== Staphylococcus aureus SAOUHSC_01828 (GAF domain protein) ==

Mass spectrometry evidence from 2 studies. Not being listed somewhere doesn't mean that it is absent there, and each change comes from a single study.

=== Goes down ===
* A549 cell infection environment vs TSB medium — ciprofloxacin-resistant Staphylococcus aureus (strain NCTC 8325 background) — 1.9-fold (n=3)
* A549 cell infection environment vs TSB medium — ciprofloxacin-sensitive Staphylococcus aureus (strain NCTC 8325 background) — 1.6-fold (n=3)
* monensin-resistant mutant 2 vs susceptible parent strain — Staphylococcus aureus USA300 JE2 strains grown in Mueller-Hinton broth — 1.3-fold (n=2)